Adrbk1 (Protein-serine/threonine kinase), Mus musculus [Q3U1V3]

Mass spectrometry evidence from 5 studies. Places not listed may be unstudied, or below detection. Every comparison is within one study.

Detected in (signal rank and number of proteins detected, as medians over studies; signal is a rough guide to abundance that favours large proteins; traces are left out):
N9 microglia; rank 2200 of 6300 (1 study)
cortical astrocytes; rank 2400 of 6500 (1 study)
MH22a cells; rank 2400 of 6300 (1 study)
NSC-34 cells; rank 2700 of 6300 (1 study)
ML-1 cells; rank 3600 of 7000 (1 study)

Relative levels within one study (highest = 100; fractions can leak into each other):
brain 100, kidney 29, liver 28

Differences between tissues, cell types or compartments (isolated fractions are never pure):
Mus musculus | kidney vs brain | 3.4× lower (n=2)
Mus musculus | liver vs brain | 3.6× lower (n=2)

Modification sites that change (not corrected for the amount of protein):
S445 phosphorylation (Q7TS64): cultured hippocampal neurons from mouse embryos (DIV21) | high KCl (56 mM, 5 min) vs low KCl (5.6 mM, 5 min) | 2.2× higher (n=4)
S628 phosphorylation (Q7TS64): cultured hippocampal neurons from mouse embryos (DIV21) | high KCl (56 mM, 5 min) vs low KCl (5.6 mM, 5 min) | 1.6× lower (n=4)